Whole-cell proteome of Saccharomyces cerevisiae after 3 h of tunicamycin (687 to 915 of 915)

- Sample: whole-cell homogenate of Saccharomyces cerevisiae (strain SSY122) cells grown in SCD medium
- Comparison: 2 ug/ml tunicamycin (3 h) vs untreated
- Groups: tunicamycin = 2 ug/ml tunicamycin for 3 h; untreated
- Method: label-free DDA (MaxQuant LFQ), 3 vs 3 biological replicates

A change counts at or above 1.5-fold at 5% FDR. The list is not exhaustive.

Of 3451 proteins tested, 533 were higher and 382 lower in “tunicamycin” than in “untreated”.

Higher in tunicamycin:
YET3 [Q07451]: 2x, q=0.01; ROD1 [Q02805]: 2x, q=0.05; VPS21 [P36017]: 2x, q=0.01; TLG2 [Q08144]: 2x, q=0.05; DAK1 [P54838]: 2x, q=0.001; YDR061W [Q12298]: 2x, q=0.05; POR1 [P04840]: 1.9x, q=0.0009; MDM10 [P18409]: 1.9x, q=0.02; TWF1 [P53250]: 1.9x, q=0.02; YKL023W [P36103]: 1.9x, q=0.02.
ERP2 [P39704]: 1.9x, q=0.02; SSA1 [P10591]: 1.9x, q=0.002; DUG1 [P43616]: 1.9x, q=0.001; YNK1 [P36010]: 1.9x, q=0.003; YGP1 [P38616]: 1.9x, q=0.009; MPD2 [Q99316]: 1.9x, q=0.004; YPD1 [Q07688]: 1.9x, q=0.004; DSD1 [P53095]: 1.9x, q=0.006; PHO8 [P11491]: 1.9x, q=0.004; PXP1 [P39994]: 1.9x, q=0.02.
CSM1 [P25651]: 1.9x, q=0.04; COX20 [Q04935]: 1.9x, q=0.04; NHA1 [Q99271]: 1.9x, q=0.05; NMA2 [P53204]: 1.9x, q=0.01; OM14 [P38325]: 1.9x, q=0.01; MED4 [Q12343]: 1.9x, q=0.008; SBH1 [P52870]: 1.9x, q=0.002; YJL068C [P40363]: 1.9x, q=0.003; SEC17 [P32602]: 1.9x, q=0.002; PMT1 [P33775]: 1.9x, q=0.002.
BET4 [Q00618]: 1.8x, q=0.01; IOC2 [Q12072]: 1.8x, q=0.02; ADP1 [P25371]: 1.8x, q=0.005; SEC62 [P21825]: 1.8x, q=0.03; GRX7 [P38068]: 1.8x, q=0.006; UNG1 [P12887]: 1.8x, q=0.04; GDI1 [P39958]: 1.8x, q=0.001; SDH4 [P37298]: 1.8x, q=0.007; NGL1 [Q08213]: 1.8x, q=0.01; STV1 [P37296]: 1.8x, q=0.006.
TDA1 [Q03533]: 1.8x, q=0.02; YGR250C [P53316]: 1.8x, q=0.02; HSP82 [P02829]: 1.8x, q=0.001; VPS64 [Q03944]: 1.8x, q=0.02; VPS5 [Q92331]: 1.8x, q=0.01; RHO1 [P06780]: 1.8x, q=0.04; DAP2 [P18962]: 1.8x, q=0.007; ROT2 [P38138]: 1.8x, q=0.04; CDC37 [P06101]: 1.8x, q=0.003; TPS2 [P31688]: 1.8x, q=0.01.
FDC1 [Q03034]: 1.8x, q=0.003; SEC2 [P17065]: 1.8x, q=0.04; PTP1 [P25044]: 1.7x, q=0.05; GLO1 [P50107]: 1.7x, q=0.004; EMP24 [P32803]: 1.7x, q=0.003; ARP2 [P32381]: 1.7x, q=0.009; YJR142W [P47173]: 1.7x, q=0.03; VPS35 [P34110]: 1.7x, q=0.009; RVS161 [P25343]: 1.7x, q=0.005; SDS22 [P36047]: 1.7x, q=0.01.
ERP1 [Q05359]: 1.7x, q=0.003; RBK1 [P25332]: 1.7x, q=0.01; CUE5 [Q08412]: 1.7x, q=0.008; ALG2 [P43636]: 1.7x, q=0.005; GRE2 [Q12068]: 1.7x, q=0.009; CMP2 [P14747]: 1.7x, q=0.007; AIM41 [Q12032]: 1.7x, q=0.007; CCW14 [O13547]: 1.7x, q=0.01; SPF1 [P39986]: 1.7x, q=0.002; TPM1 [P17536]: 1.7x, q=0.006.
ARA1 [P38115]: 1.7x, q=0.01; POA1 [P38218]: 1.7x, q=0.01; DDI1 [P40087]: 1.7x, q=0.01; PEP1 [P32319]: 1.7x, q=0.004; SPC2 [Q04969]: 1.7x, q=0.003; GSY2 [P27472]: 1.7x, q=0.04; CHS1 [P08004]: 1.7x, q=0.006; SDH2 [P21801]: 1.7x, q=0.003; STB3 [Q12427]: 1.7x, q=0.05; GYL1 [Q04322]: 1.7x, q=0.03.
PBA1 [Q05778]: 1.7x, q=0.01; NNR2 [P36059]: 1.7x, q=0.04; AIP1 [P46680]: 1.7x, q=0.005; CDC50 [P25656]: 1.7x, q=0.03; NCA2 [Q12374]: 1.7x, q=0.02; CKS1 [P20486]: 1.7x, q=0.02; NDI1 [P32340]: 1.7x, q=0.003; YPK1 [P12688]: 1.7x, q=0.005; SAM50 [P53969]: 1.7x, q=0.005; TMA64 [Q04600]: 1.7x, q=0.007.
SEC63 [P14906]: 1.7x, q=0.008; CST6 [P40535]: 1.7x, q=0.02; ZTA1 [P38230]: 1.7x, q=0.02; VPS33 [P20795]: 1.6x, q=0.02; GLC8 [P41818]: 1.6x, q=0.005; UFE1 [P41834]: 1.6x, q=0.008; GRX2 [P17695]: 1.6x, q=0.003; MMS2 [P53152]: 1.6x, q=0.03; MCR1 [P36060]: 1.6x, q=0.003; PUT2 [P07275]: 1.6x, q=0.01.
WTM1 [Q12363]: 1.6x, q=0.002; SEC18 [P18759]: 1.6x, q=0.003; ETR1 [P38071]: 1.6x, q=0.008; GPX2 [P38143]: 1.6x, q=0.02; YPR1 [Q12458]: 1.6x, q=0.003; VPS54 [Q12071]: 1.6x, q=0.01; SPC3 [Q12133]: 1.6x, q=0.007; VPS45 [P38932]: 1.6x, q=0.007; YMR027W [Q04371]: 1.6x, q=0.005; GET3 [Q12154]: 1.6x, q=0.04.
CDC28 [P00546]: 1.6x, q=0.02; RIM1 [P32445]: 1.6x, q=0.02; YLH47 [Q06493]: 1.6x, q=0.007; VAC14 [Q06708]: 1.6x, q=0.01; HEM12 [P32347]: 1.6x, q=0.007; YLR225C [Q05948]: 1.6x, q=0.01; TY2B-C [P25384]: 1.6x, q=0.02; HOC1 [P47124]: 1.6x, q=0.01; CDC53 [Q12018]: 1.6x, q=0.008; SSQ1 [Q05931]: 1.6x, q=0.05.
RSE1 [Q04693]: 1.6x, q=0.04; ABP1 [P15891]: 1.6x, q=0.007; LSC1 [P53598]: 1.6x, q=0.006; CPR1 [P14832]: 1.6x, q=0.007; PPZ1 [P26570]: 1.6x, q=0.008; RVS167 [P39743]: 1.6x, q=0.01; TIP20 [P33891]: 1.6x, q=0.03; YGL242C [P53066]: 1.6x, q=0.02; YPT32 [P51996]: 1.6x, q=0.03; ADE16 [P54113]: 1.6x, q=0.006.
DLD2 [P46681]: 1.6x, q=0.004; DUR1,2 [P32528]: 1.6x, q=0.02; GTT1 [P40582]: 1.6x, q=0.02; GPI17 [Q04080]: 1.6x, q=0.01; CNB1 [P25296]: 1.5x, q=0.04; NPL4 [P33755]: 1.5x, q=0.03; DAP1 [Q12091]: 1.5x, q=0.01; SLY1 [P22213]: 1.5x, q=0.01; YOL057W [Q08225]: 1.5x, q=0.007; SDH1 [Q00711]: 1.5x, q=0.005.
YJU3 [P28321]: 1.5x, q=0.02; BUG1 [Q12191]: 1.5x, q=0.03; SEC11 [P15367]: 1.5x, q=0.03; HLJ1 [P48353]: 1.5x, q=0.04; SAR1 [P20606]: 1.5x, q=0.005; SFB3 [P38810]: 1.5x, q=0.01; TOS7 [Q08157]: 1.5x, q=0.04; SDH5 [Q08230]: 1.5x, q=0.03; PFY1 [P07274]: 1.5x, q=0.03; APL4 [Q12028]: 1.5x, q=0.009.
CUE1 [P38428]: 1.5x, q=0.03; VTI1 [Q04338]: 1.5x, q=0.04; DGK1 [Q12382]: 1.5x, q=0.04.

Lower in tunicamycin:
UTP9 [P38882]: 1.6x, q=0.005; NMD3 [P38861]: 1.6x, q=0.005; KRI1 [P42846]: 1.6x, q=0.008; BNI5 [P53890]: 1.6x, q=0.03; GLT1 [Q12680]: 1.6x, q=0.002; TRM10 [Q12400]: 1.6x, q=0.04; RSA4 [P25382]: 1.6x, q=0.01; GIP3 [Q03016]: 1.6x, q=0.02; MDN1 [Q12019]: 1.6x, q=0.007; ECM16 [Q04217]: 1.6x, q=0.02; RPS20 [P38701]: 1.6x, q=0.007; LOC1 [P43586]: 1.6x, q=0.02; RPC34 [P32910]: 1.6x, q=0.02; RPO31 [P04051]: 1.6x, q=0.007; DBP6 [P53734]: 1.6x, q=0.02; ESF1 [Q06344]: 1.6x, q=0.008; NOP58 [Q12499]: 1.6x, q=0.003; TRM1 [P15565]: 1.6x, q=0.01; DIM1 [P41819]: 1.6x, q=0.03; SMY2 [P32909]: 1.6x, q=0.03.
TRM82 [Q03774]: 1.6x, q=0.02; DPH5 [P32469]: 1.6x, q=0.01; RRP7 [P25368]: 1.6x, q=0.03; UTP15 [Q04305]: 1.6x, q=0.008; RPL16A [P26784]: 1.6x, q=0.007; RPG1 [P38249]: 1.6x, q=0.003; TRM2 [P33753]: 1.6x, q=0.01; RPL7A [P05737]: 1.6x, q=0.04; MCM3 [P24279]: 1.6x, q=0.01; RIX1 [P38883]: 1.6x, q=0.02; ROK1 [P45818]: 1.6x, q=0.02; YCR043C [P25361]: 1.6x, q=0.04; CDC34 [P14682]: 1.6x, q=0.03; MRT4 [P33201]: 1.6x, q=0.005; KRR1 [P25586]: 1.6x, q=0.005; RPC37 [P36121]: 1.6x, q=0.04; RPL17B [P46990]: 1.6x, q=0.007; APT1 [P49435]: 1.6x, q=0.007; RPS7A [P26786]: 1.6x, q=0.006; YTM1 [Q12024]: 1.6x, q=0.006.
NSA1 [P53136]: 1.5x, q=0.01; NHP2 [P32495]: 1.5x, q=0.006; RPL1B/RPL1A [P0CX44]: 1.5x, q=0.009; EMW1 [P42842]: 1.5x, q=0.006; MTR4 [P47047]: 1.5x, q=0.009; NEW1 [Q08972]: 1.5x, q=0.003; DBP8 [P38719]: 1.5x, q=0.02; RRP14 [P36080]: 1.5x, q=0.01; SSF1 [P38789]: 1.5x, q=0.01; SSB1 [P11484]: 1.5x, q=0.005; RPL20B/RPL20A [P0CX24]: 1.5x, q=0.01; UTP7 [P40055]: 1.5x, q=0.006; LYS4 [P49367]: 1.5x, q=0.01; AFG2 [P32794]: 1.5x, q=0.04; SOD1 [P00445]: 1.5x, q=0.02; STM1 [P39015]: 1.5x, q=0.01; PUF6 [Q04373]: 1.5x, q=0.04; RSA3 [Q05942]: 1.5x, q=0.02; VPS4 [P52917]: 1.5x, q=0.04; GCD11 [P32481]: 1.5x, q=0.004.
RPL43B/RPL43A [P0CX26]: 1.5x, q=0.03; RPS4B/RPS4A [P0CX36]: 1.5x, q=0.02; ARG5,6 [Q01217]: 1.5x, q=0.005; TIF4631 [P39935]: 1.5x, q=0.01; PCT1 [P13259]: 1.5x, q=0.01; KEL3 [Q08979]: 1.5x, q=0.01; RPL15A [P05748]: 1.5x, q=0.009; RPS12 [P48589]: 1.5x, q=0.02; ADE17 [P38009]: 1.5x, q=0.008; ENP2 [P48234]: 1.5x, q=0.01; RPL36A [P05745]: 1.5x, q=0.02; RPL11B/RPL11A [Q3E757]: 1.5x, q=0.05; HMT1 [P38074]: 1.5x, q=0.02; URA3 [P03962]: 1.5x, q=0.03; RPL36B [O14455]: 1.5x, q=0.005; DIP2 [Q12220]: 1.5x, q=0.008.